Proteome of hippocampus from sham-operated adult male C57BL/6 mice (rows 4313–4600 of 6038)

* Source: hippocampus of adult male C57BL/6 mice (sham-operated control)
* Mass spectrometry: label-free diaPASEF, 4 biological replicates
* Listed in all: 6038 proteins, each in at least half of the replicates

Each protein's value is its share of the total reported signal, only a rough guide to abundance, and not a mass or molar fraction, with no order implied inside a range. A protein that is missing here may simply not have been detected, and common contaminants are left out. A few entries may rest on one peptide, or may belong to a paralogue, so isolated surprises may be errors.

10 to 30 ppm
Gene	Description
Aaas	Aladin
Abca5	Cholesterol transporter ABCA5
Abcd2	ATP-binding cassette sub-family D member 2
Abcf3	ATP-binding cassette sub-family F member 3
Ace	Angiotensin-converting enzyme
Acvr1b	Activin receptor type-1B
Adar	Double-stranded RNA-specific adenosine deaminase
Akap10	A-kinase anchor protein 10, mitochondrial
Alg11	GDP-Man:Man(3)GlcNAc(2)-PP-Dol alpha-1,2-mannosyltransferase
Alg9	Alpha-1,2-mannosyltransferase ALG9
Amigo1	Amphoterin-induced protein 1
Ankrd13d	Ankyrin repeat domain-containing protein 13D
Ankrd46	Ankyrin repeat domain-containing protein 46
Ankrd63	Ankyrin repeat domain-containing protein 63
Ano8	Anoctamin-8
Apoa4	Apolipoprotein A-IV
Arhgef17	Rho guanine nucleotide exchange factor 17
Arid1a	AT-rich interactive domain-containing protein 1A
Arl2bp	ADP-ribosylation factor-like protein 2-binding protein
Armh3	Armadillo-like helical domain-containing protein 3
As3mt	Arsenite methyltransferase
Ascc3	Activating signal cointegrator 1 complex subunit 3
Asphd1	Aspartate beta-hydroxylase domain-containing protein 1
Atp9b	Probable phospholipid-transporting ATPase IIB
Atrn	Attractin
B2m	Beta-2-microglobulin
Bcar1	Breast cancer anti-estrogen resistance protein 1
Bcas2	Pre-mRNA-splicing factor SPF27
Bsdc1	BSD domain-containing protein 1
Btbd1	BTB/POZ domain-containing protein 1
Cars2	Probable cysteine--tRNA ligase, mitochondrial
Ccdc90b	Coiled-coil domain-containing protein 90B, mitochondrial
Ccser2	Serine-rich coiled-coil domain-containing protein 2
Cd2ap	CD2-associated protein
Cd34	Hematopoietic progenitor cell antigen CD34
Cdc16	Cell division cycle protein 16 homolog
Cdkn1b	Cyclin-dependent kinase inhibitor 1B
Cdr2l	Cerebellar degeneration-related protein 2-like
Cers2	Ceramide synthase 2
Cert1	Ceramide transfer protein
Cfap36	Cilia- and flagella-associated protein 36
Cln8	Protein CLN8
Cmip	C-Maf-inducing protein
Cnst	Consortin
Cntnap4	Contactin-associated protein-like 4
Cog5	Conserved oligomeric Golgi complex subunit 5
Commd4	COMM domain-containing protein 4
Cp	Ceruloplasmin
Cpne9	Copine-9
Cpsf3	Cleavage and polyadenylation specificity factor subunit 3
Cracd	Capping protein-inhibiting regulator of actin dynamics
Creg1	Protein CREG1
Csdc2	Cold shock domain-containing protein C2
Cth	Cystathionine gamma-lyase
Ctsz	Cathepsin Z
Cttnbp2nl	CTTNBP2 N-terminal-like protein
Cutc	Copper homeostasis protein cutC homolog
Cwc15	Spliceosome-associated protein CWC15 homolog
Cyp2d26	Cytochrome P450 2D26
Dda1	DET1- and DDB1-associated protein 1
Dennd11	DENN domain-containing protein 11
Dhrs11	Dehydrogenase/reductase SDR family member 11
Dido1	Death-inducer obliterator 1
Dnal4	Dynein axonemal light chain 4
Dph1	2-(3-amino-3-carboxypropyl)histidine synthase subunit 1
Dpy19l1	Protein C-mannosyl-transferase DPY19L1
Dyrk1a	Dual specificity tyrosine-phosphorylation-regulated kinase 1A
Dzank1	Double zinc ribbon and ankyrin repeat-containing protein 1
Echdc2	Enoyl-CoA hydratase domain-containing protein 2, mitochondrial
Eepd1	Endonuclease/exonuclease/phosphatase family domain-containing protein 1
Eif2b2	Translation initiation factor eIF2B subunit beta
Elmo1	Engulfment and cell motility protein 1
Entpd1	Ectonucleoside triphosphate diphosphohydrolase 1
Evi2a	Protein EVI2A
Fam117b	Protein FAM117B
Fam3c	Protein FAM3C
Fbll1	RNA 2'-O-methyltransferase FBLL1
Fbxl15	F-box/LRR-repeat protein 15
Fbxo21	F-box only protein 21
Fbxo42	F-box only protein 42
Fgb	Fibrinogen beta chain
Fgg	Fibrinogen gamma chain
Galnt17	Polypeptide N-acetylgalactosaminyltransferase 17
Ggps1	Geranylgeranyl pyrophosphate synthase
Ggt1	Glutathione hydrolase 1 proenzyme
Glcci1	Glucocorticoid-induced transcript 1 protein
Glmn	Glomulin
Glrx2	Glutaredoxin-2, mitochondrial
Gna12	Guanine nucleotide-binding protein subunit alpha-12
Golga2	Golgin subfamily A member 2
Golga3	Golgin subfamily A member 3
Golga5	Golgin subfamily A member 5
Gprin3	G protein-regulated inducer of neurite outgrowth 3
Gstt3	Glutathione S-transferase theta-3
Gtf2f1	General transcription factor IIF subunit 1
Haghl	Hydroxyacylglutathione hydrolase-like protein
Hax1	HCLS1-associated protein X-1
Hbs1l	HBS1-like protein
Hdac5	Histone deacetylase 5
Hhatl	Protein-cysteine N-palmitoyltransferase HHAT-like protein
Hp	Haptoglobin
Hs1bp3	HCLS1-binding protein 3
Hycc1	Hyccin
Ighm	Immunoglobulin heavy constant mu
Ipo11	Importin-11
Itpk1	Inositol-tetrakisphosphate 1-kinase
Jak1	Tyrosine-protein kinase JAK1
Jph1	Junctophilin-1
Jup	Junction plakoglobin
Kcmf1	E3 ubiquitin-protein ligase KCMF1
Kcna6	Potassium voltage-gated channel subfamily A member 6
Kcnc3	Voltage-gated potassium channel KCNC3
Kctd6	BTB/POZ domain-containing protein KCTD6
Ksr2	Kinase suppressor of Ras 2
Lama1	Laminin subunit alpha-1
Lamtor5	Ragulator complex protein LAMTOR5
Lancl3	LanC-like protein 3
Lars2	Probable leucine--tRNA ligase, mitochondrial
Lemd3	Inner nuclear membrane protein Man1
Lingo2	Leucine-rich repeat and immunoglobulin-like domain-containing nogo receptor-interacting protein 2
Lipa	Lysosomal acid lipase/cholesteryl ester hydrolase
Lmbrd1	Lysosomal cobalamin transport escort protein LMBD1
Lmcd1	LIM and cysteine-rich domains protein 1
Lpcat3	Lysophospholipid acyltransferase 5
Lrrc4c	Leucine-rich repeat-containing protein 4C
Ly6e	Lymphocyte antigen 6E
Mboat2	Membrane-bound glycerophospholipid O-acyltransferase 2
Mical1	[F-actin]-monooxygenase MICAL1
Mindy1	Ubiquitin carboxyl-terminal hydrolase MINDY-1
Mmgt1	ER membrane protein complex subunit 5
Mmp17	Matrix metalloproteinase-17
Mob2	MOB kinase activator 2
Mrpl16	Large ribosomal subunit protein uL16m
Mrpl24	Large ribosomal subunit protein uL24m
Mrps14	Small ribosomal subunit protein uS14m
Mrps16	Small ribosomal subunit protein bS16m
Mrps18b	Small ribosomal subunit protein mS40
Mrps2	Small ribosomal subunit protein uS2m
Mrps33	Small ribosomal subunit protein mS33
Mrps5	Small ribosomal subunit protein uS5m
Mrtfa	Myocardin-related transcription factor A
Mtmr6	Phosphatidylinositol-3,5-bisphosphate 3-phosphatase MTMR6
Mtpap	Poly(A) RNA polymerase, mitochondrial
Mycbp	c-Myc-binding protein
Mycbp2	E3 ubiquitin-protein ligase MYCBP2
Myo1b	Unconventional myosin-Ib
Myof	Myoferlin
Naaa	N-acylethanolamine-hydrolyzing acid amidase
Nfyc	Nuclear transcription factor Y subunit gamma
Nhsl2	NHS-like protein 2
Nkiras1	NF-kappa-B inhibitor-interacting Ras-like protein 1
Nmt2	Glycylpeptide N-tetradecanoyltransferase 2
Npepl1	Probable aminopeptidase NPEPL1
Nrip3	Nuclear receptor-interacting protein 3
Nrp2	Neuropilin-2
Nsun2	RNA cytosine C(5)-methyltransferase NSUN2
Ntng1	Netrin-G1
Nubpl	Iron-sulfur cluster transfer protein NUBPL
Nudt16l1	Tudor-interacting repair regulator protein
Nudt17	m7GpppN-mRNA hydrolase NUDT17
Numa1	Nuclear mitotic apparatus protein 1
Nup107	Nuclear pore complex protein Nup107
Nup214	Nuclear pore complex protein Nup214
Nup62	Nuclear pore glycoprotein p62
Olfm2	Noelin-2
Osbp2	Oxysterol-binding protein 2
Osgep	tRNA N6-adenosine threonylcarbamoyltransferase
Otud6b	Deubiquitinase OTUD6B
Pak5	Serine/threonine-protein kinase PAK 5
Pals1	Protein PALS1
Panx2	Pannexin-2
Parl	Presenilin-associated rhomboid-like protein, mitochondrial
Pcbd1	Pterin-4-alpha-carbinolamine dehydratase
Pcdh19	Protocadherin-19
Pcif1	mRNA (2'-O-methyladenosine-N(6)-)-methyltransferase
Pcyt1a	Choline-phosphate cytidylyltransferase A
Pdha2	Pyruvate dehydrogenase E1 component subunit alpha, testis-specific form, mitochondrial
Pelo	Protein pelota homolog
Phactr3	Phosphatase and actin regulator 3
Phaf1	Phagosome assembly factor 1
Pitpnm3	Membrane-associated phosphatidylinositol transfer protein 3
Pkn1	Serine/threonine-protein kinase N1
Pkn3	Serine/threonine-protein kinase N3
Plpp6	Polyisoprenoid diphosphate/phosphate phosphohydrolase PLPP6
Pls1	Plastin-1
Pltp	Phospholipid transfer protein
Plxnd1	Plexin-D1
Podxl2	Podocalyxin-like protein 2
Polr2b	DNA-directed RNA polymerase II subunit RPB2
Polr2e	DNA-directed RNA polymerases I, II, and III subunit RPABC1
Polr2h	DNA-directed RNA polymerases I, II, and III subunit RPABC3
Ppip5k1	Inositol hexakisphosphate and diphosphoinositol-pentakisphosphate kinase 1
Ppm1l	Protein phosphatase 1L
Ppp1r13b	Apoptosis-stimulating of p53 protein 1
Ppp2r2b	Serine/threonine-protein phosphatase 2A 55 kDa regulatory subunit B beta isoform
Prkcd	Protein kinase C delta type
Prkra	Interferon-inducible double-stranded RNA-dependent protein kinase activator A
Prom1	Prominin-1
Prpf4	U4/U6 small nuclear ribonucleoprotein Prp4
Prpf40a	Pre-mRNA-processing factor 40 homolog A
Q91WE4	UPF0729 protein C18orf32 homolog
Qrich1	Transcriptional regulator QRICH1
Rab3ip	Rab-3A-interacting protein
Rbsn	Rabenosyn-5
Rcn1	Reticulocalbin-1
Rdh11	Retinol dehydrogenase 11
Rims3	Regulating synaptic membrane exocytosis protein 3
Rims4	Regulating synaptic membrane exocytosis protein 4
Rpa1	Replication protein A 70 kDa DNA-binding subunit
Rragd	Ras-related GTP-binding protein D
Rufy2	RUN and FYVE domain-containing protein 2
S1pr5	Sphingosine 1-phosphate receptor 5
Sat2	Thialysine N-epsilon-acetyltransferase
Scn1a	Sodium channel protein type 1 subunit alpha
Scn3a	Sodium channel protein type 3 subunit alpha
Sec63	Translocation protein SEC63 homolog
Serpinc1	Antithrombin-III
Sfr1	Swi5-dependent recombination DNA repair protein 1 homolog
Sh3pxd2a	SH3 and PX domain-containing protein 2A
Sirt3	NAD-dependent protein deacetylase sirtuin-3
Slc1a1	Excitatory amino acid transporter 3
Slc25a15	Mitochondrial ornithine transporter 1
Slc25a29	Mitochondrial basic amino acids transporter
Slc25a44	Solute carrier family 25 member 44
Slc29a2	Equilibrative nucleoside transporter 2
Slc35b4	Nucleotide sugar transporter SLC35B4
Slc4a8	Electroneutral sodium bicarbonate exchanger 1
Smc3	Structural maintenance of chromosomes protein 3
Snn	Stannin
Sntb2	Beta-2-syntrophin
Snx7	Sorting nexin-7
Sos1	Son of sevenless homolog 1
Sowaha	Ankyrin repeat domain-containing protein SOWAHA
Spry2	Protein sprouty homolog 2
Ssu72	RNA polymerase II subunit A C-terminal domain phosphatase SSU72
Stambp	STAM-binding protein
Stard3nl	STARD3 N-terminal-like protein
Stk38l	Serine/threonine-protein kinase 38-like
Sun1	SUN domain-containing protein 1
Sytl2	Synaptotagmin-like protein 2
Tango2	Transport and Golgi organization 2 homolog
Tatdn1	Deoxyribonuclease TATDN1
Tax1bp1	Tax1-binding protein 1 homolog
Tbck	TBC domain-containing protein kinase-like protein
Tbl1x	F-box-like/WD repeat-containing protein TBL1X
Tbl2	Transducin beta-like protein 2
Tceal3	Transcription elongation factor A protein-like 3
Tex2	Testis-expressed protein 2
Tfip11	Tuftelin-interacting protein 11
Thg1l	Probable tRNA(His) guanylyltransferase
Thumpd3	tRNA (guanine(6)-N(2))-methyltransferase THUMP3
Tigar	Fructose-2,6-bisphosphatase TIGAR
Timm8b	Mitochondrial import inner membrane translocase subunit Tim8 B
Tktl2	Transketolase-like protein 2
Tlcd1	TLC domain-containing protein 1
Tle4	Transducin-like enhancer protein 4
Tmcc2	Transmembrane and coiled-coil domains protein 2
Tmem201	Transmembrane protein 201
Tmem230	Transmembrane protein 230
Tmem245	Transmembrane protein 245
Tp53bp2	Apoptosis-stimulating of p53 protein 2
Tpbg	Trophoblast glycoprotein
Trmt1	tRNA (guanine(26)-N(2))-dimethyltransferase
Tsc22d3	TSC22 domain family protein 3
Tspyl4	Testis-specific Y-encoded-like protein 4
Tstd3	Thiosulfate sulfurtransferase/rhodanese-like domain-containing protein 3
Ttc9b	Tetratricopeptide repeat protein 9B
Tub	Tubby protein
Tubgcp3	Gamma-tubulin complex component 3
Ubac1	Ubiquitin-associated domain-containing protein 1
Ubash3b	Ubiquitin-associated and SH3 domain-containing protein B
Ube2g1	Ubiquitin-conjugating enzyme E2 G1
Ube3b	Ubiquitin-protein ligase E3B
Ubr3	E3 ubiquitin-protein ligase UBR3
Uckl1	Uridine-cytidine kinase-like 1
Uevld	Ubiquitin-conjugating enzyme E2 variant 3
Ugt8	2-hydroxyacylsphingosine 1-beta-galactosyltransferase
Unc119b	Protein unc-119 homolog B
Uvrag	UV radiation resistance-associated protein
Vamp4	Vesicle-associated membrane protein 4
Vps37b	Vacuolar protein sorting-associated protein 37B
Vps39	Vam6/Vps39-like protein
Vps41	Vacuolar protein sorting-associated protein 41 homolog
Washc2	WASH complex subunit 2
Wdr24	GATOR2 complex protein WDR24
Wdr41	WD repeat-containing protein 41
Yipf5	Protein YIPF5
Zfyve19	Abscission/NoCut checkpoint regulator